Polar metabolites in human right atrium five days after a myocardial infarction

This tissue comes from one human heart collected five days after a massive infarction caused by blockage of the left anterior descending coronary artery, while the patient was still on life support. The right atrium lies outside that artery's territory and is treated as non-ischemic. Fragments were flash frozen within minutes and measured with a targeted LC-MS/MS panel of central carbon and nucleotide metabolites.

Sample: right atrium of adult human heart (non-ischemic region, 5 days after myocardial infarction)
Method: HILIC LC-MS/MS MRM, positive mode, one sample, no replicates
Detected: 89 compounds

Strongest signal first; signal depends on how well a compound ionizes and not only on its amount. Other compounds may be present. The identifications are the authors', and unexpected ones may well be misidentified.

1. Citric acid
2. Malic acid
3. Taurine
4. Lactic acid
5. N-Acetylalanine
6. Glycerol 3-phosphate
7. Succinic acid
8. Inosine
9. AMP
10. Glutathione disulfide
11. Fructose 6-phosphate
12. Glucose 6-phosphate
13. Phosphocreatine
14. 3-Methyl-2-oxobutyric acid
15. Hypoxanthine
16. Fumaric acid
17. ADP
18. 2-Oxodecanoic acid
19. 2-Oxobutyric acid
20. ATP
21. Dihydroxyacetone phosphate
22. 2-Oxoglutaric acid
23. UDP-N-acetylglucosamine
24. Pyrophosphate
25. Guanosine
26. Uric acid
27. Xanthine
28. Ureidopropionic acid
29. Biotin
30. Uridine
31. Erythrose 4-phosphate
32. Glyceraldehyde 3-phosphate
33. Aconitic acid
34. 5-Hydroxyindoleacetic acid
35. Isocitric acid
36. S-Adenosylhomocysteine
37. NAD+
38. 3-Phosphoglyceric acid
39. Ascorbic acid
40. NADP+
41. GMP
42. Oxaloacetic acid
43. Glyceraldehyde
44. Orotic acid
45. Xanthosine
46. NADH
47. Malonic acid
48. Fructose 1,6-bisphosphate
49. Fructose
50. Arachidonic acid
51. 4-Aminobenzoic acid
52. Guanidinoacetic acid
53. 3-Hydroxybutyric acid
54. Cystine
55. Thiamine pyrophosphate
56. Kynurenine
57. GDP
58. Kynurenic acid
59. 2-Ketohexanoic acid
60. Taurodeoxycholic acid
61. cAMP
62. Saccharopine
63. Cholesterol sulfate
64. Ribose 5-phosphate
65. Phosphoenolpyruvic acid
66. Allantoin
67. 3-Hydroxyanthranilic acid
68. Lipoic acid
69. Acetyl-CoA
70. Uracil
71. HMG-CoA
72. Pyroglutamic acid
73. Argininosuccinic acid
74. 2-Aminoadipic acid
75. Phenyllactic acid
76. Thymidine
77. NADPH
78. Mevalonic acid
79. N-Carbamoylaspartic acid
80. Phenylpyruvic acid
81. GTP
82. cGMP
83. Hyocholic acid
84. 1,3-Bisphosphoglyceric acid
85. 3-Hydroxykynurenine
86. CAR 5:0;DC
87. Folic acid
88. Cholic acid
89. Nicotinamide

Citric and malic acid, taurine and lactate dominate, a typical pattern for cardiac muscle. AMP ranks well above ATP, and inosine and hypoxanthine are prominent, consistent with nucleotide breakdown. All material comes from a single heart.